## Streptomyces coelicolor SCO1959 (Maleylpyruvate isomerase family mycothiol-dependent enzyme)

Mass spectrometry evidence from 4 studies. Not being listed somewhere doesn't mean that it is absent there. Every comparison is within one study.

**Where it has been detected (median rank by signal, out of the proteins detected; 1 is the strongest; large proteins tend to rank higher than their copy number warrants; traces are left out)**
  cultured cells — rank 500 of 1800 (3 studies, 290 to 1100)

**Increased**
  strain 2H1I vs wild type — Streptomyces coelicolor colonies grown on SFM agar — 2.4x (n=3)
  strain 9H1A vs wild type — Streptomyces coelicolor colonies grown on SFM agar — 1.7x (n=3)